prdC (Electron transfer protein) in Clostridioides difficile

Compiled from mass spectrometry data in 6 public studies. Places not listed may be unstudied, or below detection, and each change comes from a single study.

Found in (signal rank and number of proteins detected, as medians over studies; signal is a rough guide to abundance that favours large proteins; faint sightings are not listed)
  spores	rank 110 of 1100 (1 study)
  cultured cells	rank 160 of 1600 (3 studies, 130 to 390)
  cultured cells (Clostridioides difficile with Agathobacter rectalis)	rank 210 of 1700 (1 study)

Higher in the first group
  co-culture with Bifidobacterium longum (separated by transwell membrane, 10 h) vs monoculture, in Clostridioides difficile ATCC 9689 cells grown in RCM medium in a transwell bottom chamber: 1.5× (n=4)

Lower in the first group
  spores vs vegetative cells, in spores of Clostridioides difficile 630 vs vegetative cells of Clostridioides difficile 630 grown in culture: 5.5× (n=3)